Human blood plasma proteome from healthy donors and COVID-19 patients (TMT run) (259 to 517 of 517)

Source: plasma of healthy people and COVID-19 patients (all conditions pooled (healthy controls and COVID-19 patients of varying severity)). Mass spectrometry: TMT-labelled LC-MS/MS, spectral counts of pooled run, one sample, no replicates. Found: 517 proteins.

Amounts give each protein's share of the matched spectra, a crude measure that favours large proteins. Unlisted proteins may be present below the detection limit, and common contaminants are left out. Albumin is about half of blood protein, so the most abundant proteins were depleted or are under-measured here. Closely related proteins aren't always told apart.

Rank	Symbol	Protein	Amount (ppm)
259	IGKV3D-15	Immunoglobulin kappa variable 3D-15	92
260	ZYX	Zyxin	90
261	MBL2	Mannose-binding protein C	90
262	CD163	Scavenger receptor cysteine-rich type 1 protein M130	88
263	IGHV3-72	Immunoglobulin heavy variable 3-72	88
264	IGLV8-61	Immunoglobulin lambda variable 8-61	85
265	MYL6	Myosin light polypeptide 6	85
266	PIGR	Polymeric immunoglobulin receptor	85
267	HSPA1B	Heat shock 70 kDa protein 1B	83
268	CD44	CD44 antigen	81
269	PLEK	Pleckstrin	81
270	IGHV3-35	Probable non-functional immunoglobulin heavy variable 3-35	81
271	S100A12	Protein S100-A12	81
272	BPGM	Bisphosphoglycerate mutase	79
273	IGLV1-44	Immunoglobulin lambda variable 1-44	76
274	TREML1	Trem-like transcript 1 protein	76
275	CTBS	Di-N-acetylchitobiase	74
276	ANXA3	Annexin A3	74
277	ACTN4	Alpha-actinin-4	74
278	F11	Coagulation factor XI	72
279	POSTN	Periostin	72
280	SERPINA4	Kallistatin	72
281	PON3	Serum paraoxonase/lactonase 3	70
282	IGKV2-29	Immunoglobulin kappa variable 2-29	70
283	ALDOB	Fructose-bisphosphate aldolase B	67
284	SOD1	Superoxide dismutase [Cu-Zn]	67
285	JAKMIP3	Janus kinase and microtubule-interacting protein 3	67
286	PVR	Poliovirus receptor	67
287	IGLV4-69	Immunoglobulin lambda variable 4-69	67
288	VIM	Vimentin	65
289	MCAM	Cell surface glycoprotein MUC18	65
290	IGHV3-49	Immunoglobulin heavy variable 3-49	65
291	PLXDC2	Plexin domain-containing protein 2	65
292	HSPG2	Basement membrane-specific heparan sulfate proteoglycan core protein	63
293	CAVIN2	Caveolae-associated protein 2	63
294	TPM3	Tropomyosin alpha-3 chain	61
295	ACTBL2	Beta-actin-like protein 2	61
296	ADAMTS13	A disintegrin and metalloproteinase with thrombospondin motifs 13	61
297	NID1	Nidogen-1	61
298	SAA2	Serum amyloid A-2 protein	61
299	TUBB	Tubulin beta chain	58
300	COLEC11	Collectin-11	58
301	MMRN2	Multimerin-2	58
302	IGHV3-64D	Immunoglobulin heavy variable 3-64D	56
303	MYL12B	Myosin regulatory light chain 12B	56
304	IGLV1-40	Immunoglobulin lambda variable 1-40	56
305	PPBP	Platelet basic protein	56
306	IGLV7-46	Immunoglobulin lambda variable 7-46	56
307	PTPRJ	Receptor-type tyrosine-protein phosphatase eta	56
308	MTPN	Myotrophin	54
309	LYVE1	Lymphatic vessel endothelial hyaluronic acid receptor 1	54
310	IGLV5-39	Immunoglobulin lambda variable 5-39	54
311	PARK7	Parkinson disease protein 7	52
312	GGH	Gamma-glutamyl hydrolase	52
313	GSTO1	Glutathione S-transferase omega-1	52
314	IGLV3-19	Immunoglobulin lambda variable 3-19	52
315	LIMS1	LIM and senescent cell antigen-like-containing domain protein 1	52
316	PNP	Purine nucleoside phosphorylase	52
317	YWHAB	14-3-3 protein beta/alpha	52
318	CALM3	Calmodulin-3	49
319	CDH1	Cadherin-1	49
320	IGF2	Insulin-like growth factor 2	47
321	CPB2	Carboxypeptidase B2	47
322	COTL1	Coactosin-like protein	47
323	MAPRE2	Microtubule-associated protein RP/EB family member 2	47
324	F7	Coagulation factor VII	47
325	ITGA2B	Integrin alpha-IIb	47
326	PEPD	Xaa-Pro dipeptidase	47
327	S100A11	Protein S100-A11	47
328	RAB10	Ras-related protein Rab-10	45
329	YWHAE	14-3-3 protein epsilon	45
330	ILK	Scaffold protein ILK	45
331	SPARCL1	SPARC-like protein 1	45
332	PGAM1	Phosphoglycerate mutase 1	45
333	CNTN1	Contactin-1	43
334	ICAM2	Intercellular adhesion molecule 2	43
335	VCP	Transitional endoplasmic reticulum ATPase	43
336	VASP	Vasodilator-stimulated phosphoprotein	43
337	ICAM1	Intercellular adhesion molecule 1	40
338	IGHV3-38	Probable non-functional immunoglobulin heavy variable 3-38	40
339	IGLV2-18	Immunoglobulin lambda variable 2-18	40
340	IGHV2-70D	Immunoglobulin heavy variable 2-70D	40
341	IL1RAP	Interleukin-1 receptor accessory protein	40
342	GPI	Glucose-6-phosphate isomerase	40
343	IGKV1-8	Immunoglobulin kappa variable 1-8	40
344	OLFM1	Noelin	38
345	HLA-A	HLA class I histocompatibility antigen, A alpha chain	38
346	RAB11A	Ras-related protein Rab-11A	38
347	IGHV1-24	Immunoglobulin heavy variable 1-24	38
348	GANAB	Neutral alpha-glucosidase AB	38
349	PRDX1	Peroxiredoxin-1	38
350	LDHB	L-lactate dehydrogenase B chain	38
351	IGFBP4	Insulin-like growth factor-binding protein 4	36
352	DPP4	Dipeptidyl peptidase 4	36
353	LTBP1	Latent-transforming growth factor beta-binding protein 1	36
354	CNN2	Calponin-2	36
355	ANXA6	Annexin A6	36
356	IGKV6D-21	Immunoglobulin kappa variable 6D-21	36
357	PSAP	Prosaposin	36
358	IGHV1-8	Immunoglobulin heavy variable 1-8	34
359	MINPP1	Multiple inositol polyphosphate phosphatase 1	34
360	ITGB1	Integrin beta-1	34
361	PDIA6	Protein disulfide-isomerase A6	34
362	IGHE	Immunoglobulin heavy constant epsilon	31
363	FGL1	Fibrinogen-like protein 1	31
364	MAPRE1	Microtubule-associated protein RP/EB family member 1	31
365	SERPINB1	Leukocyte elastase inhibitor	31
366	CRTAC1	Cartilage acidic protein 1	31
367	PRKCSH	Glucosidase 2 subunit beta	31
368	IGHV3-13	Immunoglobulin heavy variable 3-13	31
369	IGHV3-43	Immunoglobulin heavy variable 3-43	31
370	YWHAH	14-3-3 protein eta	31
371	TUBB1	Tubulin beta-1 chain	31
372	MMP9	Matrix metalloproteinase-9	31
373	CAPZB	F-actin-capping protein subunit beta	31
374	H3-3A	Histone H3.3	31
375	BIN2	Bridging integrator 2	31
376	PSMA6	Proteasome subunit alpha type-6	29
377	LRP1	Prolow-density lipoprotein receptor-related protein 1	29
378	ANXA5	Annexin A5	29
379	CAPN1	Calpain-1 catalytic subunit	29
380	BASP1	Brain acid soluble protein 1	29
381	TBCA	Tubulin-specific chaperone A	29
382	RAP1B	Ras-related protein Rap-1b	29
383	SNCA	Alpha-synuclein	29
384	PARVB	Beta-parvin	27
385	NAP1L1	Nucleosome assembly protein 1-like 1	27
386	CD109	CD109 antigen	27
387	ROBO4	Roundabout homolog 4	27
388	APP	Amyloid-beta precursor protein	27
389	MMP2	72 kDa type IV collagenase	27
390	PRDX6	Peroxiredoxin-6	27
391	TXN	Thioredoxin	27
392	QSOX1	Sulfhydryl oxidase 1	27
393	PTPRG	Receptor-type tyrosine-protein phosphatase gamma	27
394	PROCR	Endothelial protein C receptor	27
395	COL6A1	Collagen alpha-1(VI) chain	27
396	TUBA4A	Tubulin alpha-4A chain	25
397	HSPB1	Heat shock protein beta-1	25
398	PSMA1	Proteasome subunit alpha type-1	25
399	KPNB1	Importin subunit beta-1	25
400	UBA1	Ubiquitin-like modifier-activating enzyme 1	25
401	LDHA	L-lactate dehydrogenase A chain	25
402	PYGB	Glycogen phosphorylase, brain form	25
403	ABI3BP	Target of Nesh-SH3	22
404	INHBC	Inhibin beta C chain	22
405	RAC2	Ras-related C3 botulinum toxin substrate 2	22
406	LGALS3	Galectin-3	22
407	PCSK9	Proprotein convertase subtilisin/kexin type 9	22
408	CAPZA1	F-actin-capping protein subunit alpha-1	22
409	CTTN	Src substrate cortactin	22
410	YWHAG	14-3-3 protein gamma	22
411	ARPC1B	Actin-related protein 2/3 complex subunit 1B	22
412	CST3	Cystatin-C	22
413	CETP	Cholesteryl ester transfer protein	22
414	CDH13	Cadherin-13	20
415	G6PD	Glucose-6-phosphate 1-dehydrogenase	20
416	RNASE3	Eosinophil cationic protein	20
417	SH3BGRL3	SH3 domain-binding glutamic acid-rich-like protein 3	20
418	HYOU1	Hypoxia up-regulated protein 1	20
419	CALD1	Caldesmon	20
420	TNC	Tenascin	20
421	TPM1	Tropomyosin alpha-1 chain	20
422	IGHV2-5	Immunoglobulin heavy variable 2-5	20
423	FKBP1A	Peptidyl-prolyl cis-trans isomerase FKBP1A	20
424	BST1	ADP-ribosyl cyclase/cyclic ADP-ribose hydrolase 2	20
425	ATP5F1A	ATP synthase F(1) complex subunit alpha, mitochondrial	18
426	ERP29	Endoplasmic reticulum resident protein 29	18
427	PGD	6-phosphogluconate dehydrogenase, decarboxylating	18
428	LCN2	Neutrophil gelatinase-associated lipocalin	18
429	PRAP1	Proline-rich acidic protein 1	18
430	PCMT1	Protein-L-isoaspartate(D-aspartate) O-methyltransferase	18
431	SSC5D	Soluble scavenger receptor cysteine-rich domain-containing protein SSC5D	18
432	IGLC7	Immunoglobulin lambda constant 7	18
433	DSC2	Desmocollin-2	18
434	ATP5F1B	ATP synthase F(1) complex subunit beta, mitochondrial	18
435	ACTR2	Actin-related protein 2	18
436	LASP1	LIM and SH3 domain protein 1	18
437	SERPINA11	Serpin A11	18
438	CDH2	Cadherin-2	18
439	PDIA4	Protein disulfide-isomerase A4	16
440	SPTA1	Spectrin alpha chain, erythrocytic 1	16
441	ENG	Endoglin	16
442	S100P	Protein S100-P	16
443	CDC42	Cell division control protein 42 homolog	16
444	VNN1	Pantetheinase	16
445	DBNL	Drebrin-like protein	16
446	RNH1	Ribonuclease inhibitor	16
447	LGALSL	Galectin-related protein	16
448	SELENBP1	Methanethiol oxidase	16
449	COL1A1	Collagen alpha-1(I) chain	16
450	GDI1	Rab GDP dissociation inhibitor alpha	16
451	IGF2R	Cation-independent mannose-6-phosphate receptor	16
452	TGOLN2	Trans-Golgi network integral membrane protein 2	13
453	CFHR5	Complement factor H-related protein 5	13
454	SPTB	Spectrin beta chain, erythrocytic	13
455	APRT	Adenine phosphoribosyltransferase	13
456	FLT4	Vascular endothelial growth factor receptor 3	13
457	PSMB1	Proteasome subunit beta type-1	13
458	CD9	CD9 antigen	13
459	CST6	Cystatin-M	13
460	ADAMTSL4	ADAMTS-like protein 4	13
461	ST13P4	Putative protein FAM10A4	13
462	ARHGAP18	Rho GTPase-activating protein 18	13
463	ARPC2	Actin-related protein 2/3 complex subunit 2	13
464	DPEP2	Dipeptidase 2	13
465	ALDOC	Fructose-bisphosphate aldolase C	11
466	PDIA3	Protein disulfide-isomerase A3	11
467	GP6	Platelet glycoprotein VI	11
468	LYZ	Lysozyme C	11
469	RAN	GTP-binding nuclear protein Ran	11
470	FAM20C	Extracellular serine/threonine protein kinase FAM20C	11
471	ANXA7	Annexin A7	11
472	HEG1	Protein HEG homolog 1	11
473	TGFB1	Transforming growth factor beta-1 proprotein	11
474	FUCA2	Plasma alpha-L-fucosidase	11
475	GRB2	Growth factor receptor-bound protein 2	11
476	ARF3	ADP-ribosylation factor 3	11
477	ARPC4	Actin-related protein 2/3 complex subunit 4	11
478	IGFBP6	Insulin-like growth factor-binding protein 6	11
479	IGFBP2	Insulin-like growth factor-binding protein 2	11
480	CAT	Catalase	9
481	LILRA3	Leukocyte immunoglobulin-like receptor subfamily A member 3	9
482	CAND1	Cullin-associated NEDD8-dissociated protein 1	9
483	PSME1	Proteasome activator complex subunit 1	9
484	ANXA11	Annexin A11	9
485	CCT8	T-complex protein 1 subunit theta	9
486	PTPN6	Tyrosine-protein phosphatase non-receptor type 6	9
487	CSRP1	Cysteine and glycine-rich protein 1	9
488	TYMP	Thymidine phosphorylase	9
489	TUBB4B	Tubulin beta-4B chain	9
490	FBN1	Fibrillin-1	9
491	ACTR3	Actin-related protein 3	9
492	FBLN5	Fibulin-5	9
493	RHOA	Transforming protein RhoA	6.7
494	H4C1	Histone H4	6.7
495	CACNA2D1	Voltage-dependent calcium channel subunit alpha-2/delta-1	6.7
496	HK3	Hexokinase-3	6.7
497	CCT3	T-complex protein 1 subunit gamma	6.7
498	NEXN	Nexilin	6.7
499	EEF1A1	Elongation factor 1-alpha 1	6.7
500	ART3	Ecto-ADP-ribosyltransferase 3	6.7
501	TCP1	T-complex protein 1 subunit alpha	6.7
502	MEGF8	Multiple epidermal growth factor-like domains protein 8	6.7
503	ALCAM	CD166 antigen	6.7
504	PSMA4	Proteasome subunit alpha type-4	6.7
505	NAGLU	Alpha-N-acetylglucosaminidase	6.7
506	GOT1	Aspartate aminotransferase, cytoplasmic	6.7
507	TPT1	Translationally-controlled tumor protein	6.7
508	CHGA	Chromogranin-A	6.7
509	PRKAR1A	cAMP-dependent protein kinase type I-alpha regulatory subunit	6.7
510	SLC3A2	Amino acid transporter heavy chain SLC3A2	6.7
511	ARPC5	Actin-related protein 2/3 complex subunit 5	6.7
512	UBE2L5	Ubiquitin-conjugating enzyme E2 L5	6.7
513	ADGRF5	Adhesion G protein-coupled receptor F5	6.7
514	ANK1	Ankyrin-1	6.7
515	LAMB1	Laminin subunit beta-1	6.7
516	AMY1A	Alpha-amylase 1	6.7
517	ANGPTL3	Angiopoietin-related protein 3	6.7